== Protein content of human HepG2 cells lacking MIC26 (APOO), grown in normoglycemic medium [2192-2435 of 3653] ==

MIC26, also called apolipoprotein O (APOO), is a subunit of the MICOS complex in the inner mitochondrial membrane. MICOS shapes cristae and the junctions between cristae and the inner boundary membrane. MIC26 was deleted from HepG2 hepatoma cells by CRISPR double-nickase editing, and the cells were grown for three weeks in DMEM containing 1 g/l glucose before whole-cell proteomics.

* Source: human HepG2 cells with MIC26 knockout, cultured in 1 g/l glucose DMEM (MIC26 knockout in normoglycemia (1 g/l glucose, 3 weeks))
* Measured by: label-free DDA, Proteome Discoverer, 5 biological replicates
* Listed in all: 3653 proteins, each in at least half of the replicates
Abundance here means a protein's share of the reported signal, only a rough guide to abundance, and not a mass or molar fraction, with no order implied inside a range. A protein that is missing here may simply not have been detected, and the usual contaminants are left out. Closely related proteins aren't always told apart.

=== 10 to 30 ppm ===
* AAAS, Aladin
* AAMP, Angio-associated migratory cell protein
* ABCC1, Multidrug resistance-associated protein 1
* ABHD10, Palmitoyl-protein thioesterase ABHD10, mitochondrial
* ACSF3, Malonate--CoA ligase ACSF3, mitochondrial
* ADPGK, ADP-dependent glucokinase
* ADSS2, Adenylosuccinate synthetase isozyme 2
* AGTRAP, Type-1 angiotensin II receptor-associated protein
* AKR1D1, Aldo-keto reductase family 1 member D1
* AKT1S1, Proline-rich AKT1 substrate 1
* ALG2, Alpha-1,3/1,6-mannosyltransferase ALG2
* ANP32E, Acidic leucine-rich nuclear phosphoprotein 32 family member E
* ANXA2, Annexin A2
* AP2M1, AP-2 complex subunit mu
* ARFIP1, Arfaptin-1
* ARHGEF10L, Rho guanine nucleotide exchange factor 10-like protein
* ARL1, ADP-ribosylation factor-like protein 1
* ARMC6, Armadillo repeat-containing protein 6
* ARMCX3, Armadillo repeat-containing X-linked protein 3
* ARPC3, Actin-related protein 2/3 complex subunit 3
* ARPC5L, Actin-related protein 2/3 complex subunit 5-like protein
* ARSB, Arylsulfatase B
* ARSL, Arylsulfatase L
* ASGR2, Asialoglycoprotein receptor 2
* ASRGL1, Isoaspartyl peptidase/L-asparaginase
* ATP6V1D, V-type proton ATPase subunit D
* ATP6V1F, V-type proton ATPase subunit F
* ATXN2, Ataxin-2
* B3GAT3, Galactosylgalactosylxylosylprotein 3-beta-glucuronosyltransferase 3
* BDH1, D-beta-hydroxybutyrate dehydrogenase, mitochondrial
* CASP3, Caspase-3
* CBX1, Chromobox protein homolog 1
* CDC40, Pre-mRNA-processing factor 17
* CDC73, Parafibromin
* CDH1, Cadherin-1
* CDK5RAP3, CDK5 regulatory subunit-associated protein 3
* CELF1, CUGBP Elav-like family member 1
* CEMIP2, Cell surface hyaluronidase CEMIP2
* CEP43, Centrosomal protein 43
* CHP1, Calcineurin B homologous protein 1
* CHRAC1, Chromatin accessibility complex protein 1
* CLDN6, Claudin-6
* CMAS, N-acylneuraminate cytidylyltransferase
* CMTR1, Cap-specific mRNA (nucleoside-2'-O-)-methyltransferase 1
* CNNM3, Metal transporter CNNM3
* COIL, Coilin
* COPS6, COP9 signalosome complex subunit 6
* COQ9, Ubiquinone biosynthesis protein COQ9, mitochondrial
* COX6A1, Cytochrome c oxidase subunit 6A1, mitochondrial
* CPN2, Carboxypeptidase N subunit 2
* CPS1, Carbamoyl-phosphate synthase [ammonia], mitochondrial
* CSTF1, Cleavage stimulation factor subunit 1
* CTR9, RNA polymerase-associated protein CTR9 homolog
* CUL1, Cullin-1
* CYP4F12, Cytochrome P450 4F12
* DCAF1, DDB1- and CUL4-associated factor 1
* DCTPP1, dCTP pyrophosphatase 1
* DERA, Deoxyribose-phosphate aldolase
* DERL2, Derlin-2
* DHODH, Dihydroorotate dehydrogenase (quinone), mitochondrial
* DHRS4, Dehydrogenase/reductase SDR family member 4
* DHRS7, Dehydrogenase/reductase SDR family member 7
* DNAJC19, Mitochondrial import inner membrane translocase subunit TIM14
* DYNLT1, Dynein light chain Tctex-type 1
* ELAC2, Zinc phosphodiesterase ELAC protein 2
* ELOB, Elongin-B
* EVA1A, Protein eva-1 homolog A
* EXOSC7, Exosome complex component RRP42
* EXOSC9, Exosome complex component RRP45
* GADD45GIP1, Large ribosomal subunit protein mL64
* GALNS, N-acetylgalactosamine-6-sulfatase
* GCAT, 2-amino-3-ketobutyrate coenzyme A ligase, mitochondrial
* GGA1, ADP-ribosylation factor-binding protein GGA1
* GGCT, Gamma-glutamylcyclotransferase
* GMFB, Glia maturation factor beta
* GNL1, Guanine nucleotide-binding protein-like 1
* GOLGA3, Golgin subfamily A member 3
* GOLM2, Protein GOLM2
* GOLPH3, Golgi phosphoprotein 3
* GOSR1, Golgi SNAP receptor complex member 1
* GOSR2, Golgi SNAP receptor complex member 2
* GPX2, Glutathione peroxidase 2
* GRWD1, Glutamate-rich WD repeat-containing protein 1
* GTF3C4, General transcription factor 3C polypeptide 4
* GTF3C5, General transcription factor 3C polypeptide 5
* GTPBP6, Putative GTP-binding protein 6
* H6PD, GDH/6PGL endoplasmic bifunctional protein
* HEBP1, Heme-binding protein 1
* HELZ2, 3'-5' exoribonuclease HELZ2
* HMGB3, High mobility group protein B3
* HNF4A, Hepatocyte nuclear factor 4-alpha
* HSDL1, Inactive hydroxysteroid dehydrogenase-like protein 1
* HSPA14, Heat shock 70 kDa protein 14
* IMP3, U3 small nucleolar ribonucleoprotein protein IMP3
* IPO4, Importin-4
* ISCU, Iron-sulfur cluster assembly enzyme ISCU
* ISY1, Pre-mRNA-splicing factor ISY1 homolog
* ITM2C, Integral membrane protein 2C
* ITPR2, Inositol 1,4,5-trisphosphate-gated calcium channel ITPR2
* JMJD6, Bifunctional arginine demethylase and lysyl-hydroxylase JMJD6
* KLC1, Kinesin light chain 1
* LAPTM4A, Lysosomal-associated transmembrane protein 4A
* LARP4B, La-related protein 4B
* LGALS2, Galectin-2
* LIPA, Lysosomal acid lipase/cholesteryl ester hydrolase
* LRRC1, Leucine-rich repeat-containing protein 1
* LUC7L3, Luc7-like protein 3
* LUZP1, Leucine zipper protein 1
* LYPLAL1, Lysophospholipase-like protein 1
* MACROD1, ADP-ribose glycohydrolase MACROD1
* MAL2, Protein MAL2
* MAT2A, S-adenosylmethionine synthase isoform type-2
* MCRS1, Microspherule protein 1
* MDN1, Midasin
* MEAF6, Chromatin modification-related protein MEAF6
* MGAT2, Alpha-1,6-mannosyl-glycoprotein 2-beta-N-acetylglucosaminyltransferase
* MIA2, Melanoma inhibitory activity protein 2
* MINPP1, Multiple inositol polyphosphate phosphatase 1
* MIPEP, Mitochondrial intermediate peptidase
* MOB1A, MOB kinase activator 1A
* MRPL18, Large ribosomal subunit protein uL18m
* MRPL47, Large ribosomal subunit protein uL29m
* MRPL58, Large ribosomal subunit protein mL62
* MRPL9, Large ribosomal subunit protein bL9m
* MRPS2, Small ribosomal subunit protein uS2m
* MRPS33, Small ribosomal subunit protein mS33
* MTARC1, Mitochondrial amidoxime-reducing component 1
* MTCH1, Mitochondrial carrier homolog 1
* MTX1, Metaxin-1
* MYADM, Myeloid-associated differentiation marker
* MYH14, Myosin-14
* MYO18A, Unconventional myosin-XVIIIa
* MYO1D, Unconventional myosin-Id
* NAA10, N-alpha-acetyltransferase 10
* NCBP2, Nuclear cap-binding protein subunit 2
* NCBP3, Nuclear cap-binding protein subunit 3
* NCEH1, Neutral cholesterol ester hydrolase 1
* NDUFA2, NADH dehydrogenase [ubiquinone] 1 alpha subcomplex subunit 2
* NDUFA5, NADH dehydrogenase [ubiquinone] 1 alpha subcomplex subunit 5
* NDUFAF4, NADH dehydrogenase [ubiquinone] 1 alpha subcomplex assembly factor 4
* NECAP2, Adaptin ear-binding coat-associated protein 2
* NEDD8, Ubiquitin-like protein NEDD8
* NIBAN2, Protein Niban 2
* NIT2, Omega-amidase NIT2
* NOP9, Nucleolar protein 9
* NPTN, Neuroplastin
* NSUN5, 28S rRNA (cytosine-C(5))-methyltransferase
* NUFIP2, FMR1-interacting protein NUFIP2
* NUP43, Nucleoporin Nup43
* ORM1, Alpha-1-acid glycoprotein 1
* P3H1, Prolyl 3-hydroxylase 1
* PARD3, Partitioning defective 3 homolog
* PDCD10, Programmed cell death protein 10
* PDCD4, Programmed cell death protein 4
* PDS5A, Sister chromatid cohesion protein PDS5 homolog A
* PDS5B, Sister chromatid cohesion protein PDS5 homolog B
* PFDN1, Prefoldin subunit 1
* PFDN2, Prefoldin subunit 2
* PI4K2A, Phosphatidylinositol 4-kinase type 2-alpha
* PITHD1, PITH domain-containing protein 1
* PLD3, 5'-3' exonuclease PLD3
* PLOD2, Procollagen-lysine,2-oxoglutarate 5-dioxygenase 2
* PLXNB2, Plexin-B2
* POLE3, DNA polymerase epsilon subunit 3
* POLR1A, DNA-directed RNA polymerase I subunit RPA1
* POM121, Nuclear envelope pore membrane protein POM 121
* PPP2R5D, Serine/threonine-protein phosphatase 2A 56 kDa regulatory subunit delta isoform
* PPP5C, Serine/threonine-protein phosphatase 5
* PRCC, Proline-rich protein PRCC
* PRKAA1, 5'-AMP-activated protein kinase catalytic subunit alpha-1
* PSMD5, 26S proteasome non-ATPase regulatory subunit 5
* PSMG1, Proteasome assembly chaperone 1
* PUS7, Pseudouridylate synthase 7 homolog
* Q6ZSR9, Uncharacterized protein FLJ45252
* RAB3GAP1, Rab3 GTPase-activating protein catalytic subunit
* RAB3GAP2, Rab3 GTPase-activating protein non-catalytic subunit
* RAB4A, Ras-related protein Rab-4A
* RAB9A, Ras-related protein Rab-9A
* RBBP6, E3 ubiquitin-protein ligase RBBP6
* RDH13, Retinol dehydrogenase 13
* REEP6, Receptor expression-enhancing protein 6
* REXO2, Oligoribonuclease, mitochondrial
* RHOC, Rho-related GTP-binding protein RhoC
* RMDN1, Regulator of microtubule dynamics protein 1
* RMND1, Required for meiotic nuclear division protein 1 homolog
* RO60, RNA-binding protein RO60
* ROBO1, Roundabout homolog 1
* RPAP3, RNA polymerase II-associated protein 3
* RPE, Ribulose-phosphate 3-epimerase
* RPL37A, Large ribosomal subunit protein eL43
* RPS4Y1, Small ribosomal subunit protein eS4, Y isoform 1
* RRP1, Ribosomal RNA processing protein 1 homolog A
* RRP12, RRP12-like protein
* RTRAF, RNA transcription, translation and transport factor protein
* SCAF11, Protein SCAF11
* SEC24B, Protein transport protein Sec24B
* SLC2A2, Solute carrier family 2, facilitated glucose transporter member 2
* SLC2A3, Solute carrier family 2, facilitated glucose transporter member 3
* SMARCA1, SWI/SNF-related matrix-associated actin-dependent regulator of chromatin subfamily A member 1
* SMARCA5, SWI/SNF-related matrix-associated actin-dependent regulator of chromatin subfamily A member 5
* SMARCC2, SWI/SNF complex subunit SMARCC2
* SMC2, Structural maintenance of chromosomes protein 2
* SMN1, Survival motor neuron protein
* SMNDC1, Survival of motor neuron-related-splicing factor 30
* SNTB2, Beta-2-syntrophin
* SNX12, Sorting nexin-12
* SNX27, Sorting nexin-27
* SORBS2, Sorbin and SH3 domain-containing protein 2
* SORT1, Sortilin
* SPG7, Mitochondrial inner membrane m-AAA protease component paraplegin
* SPNS1, Protein spinster homolog 1
* SRPK1, SRSF protein kinase 1
* STEAP3, Metalloreductase STEAP3
* STRN, Striatin
* STX5, Syntaxin-5
* TACO1, Translational activator of cytochrome c oxidase 1
* TAX1BP1, Tax1-binding protein 1
* TERF2IP, Telomeric repeat-binding factor 2-interacting protein 1
* THOC2, THO complex subunit 2
* TM9SF1, Transmembrane 9 superfamily member 1
* TMEM41B, Transmembrane protein 41B
* TMT1B, Thiol S-methyltransferase TMT1B
* TOLLIP, Toll-interacting protein
* TP53I3, Quinone oxidoreductase PIG3
* TRABD, TraB domain-containing protein
* TRIP12, E3 ubiquitin-protein ligase TRIP12
* TRIP13, Pachytene checkpoint protein 2 homolog
* TRMU, Mitochondrial tRNA-specific 2-thiouridylase 1
* TSG101, Tumor susceptibility gene 101 protein
* TSKU, Tsukushi
* UBIAD1, UbiA prenyltransferase domain-containing protein 1
* UNC45A, Protein unc-45 homolog A
* UTP15, U3 small nucleolar RNA-associated protein 15 homolog
* UTP4, U3 small nucleolar RNA-associated protein 4 homolog
* UTP6, U3 small nucleolar RNA-associated protein 6 homolog
* WASHC2A, WASH complex subunit 2A
* WDR12, Ribosome biogenesis protein WDR12
* WIPF2, WAS/WASL-interacting protein family member 2
* YTHDC1, YTH domain-containing protein 1
* ZC3H11A, Zinc finger CCCH domain-containing protein 11A
* ZC3H15, Zinc finger CCCH domain-containing protein 15
* ZGPAT, Zinc finger CCCH-type with G patch domain-containing protein
* ZMYM2, Zinc finger MYM-type protein 2
* ZRANB2, Zinc finger Ran-binding domain-containing protein 2